## ZMO1536 (ATPase involved in DNA repair), Zymomonas mobilis

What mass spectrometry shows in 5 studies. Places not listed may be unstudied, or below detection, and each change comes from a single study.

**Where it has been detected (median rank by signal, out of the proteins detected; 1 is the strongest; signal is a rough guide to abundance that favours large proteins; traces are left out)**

  cultured cells | no. 830 of 1500 (3 studies, 710 to 1000)

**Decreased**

  cellobiose-adapted growth vs glucose growth, in cell pellets of Zymomonas mobilis ZM4 expressing Caulobacter crescentus glycosyl hydrolase GH3: 2.4-fold (n=3)
  aerobic vs anaerobic growth, rich medium, growth phase, in Zymomonas mobilis ZM4 cells grown in rich medium with glucose: 3.6-fold (n=3)
  aerobic vs anaerobic growth, rich medium, stationary phase, in Zymomonas mobilis ZM4 cells grown in rich medium with glucose: 3.4-fold (n=3)
  6 h vs first sample during ammonium-limited shift to N2 fixation, in anaerobic minimal-medium cultures of Zymomonas mobilis ZM4 grown on glucose: 1.6-fold (n=3)
  25% hydrolysate vs minimal medium, in Zymomonas mobilis ZM4 cultures grown anaerobically: 1.7-fold (n=3)
  0.1 M isobutanol vs untreated minimal medium, in Zymomonas mobilis ZM4 cultures grown anaerobically: 1.8-fold (n=4)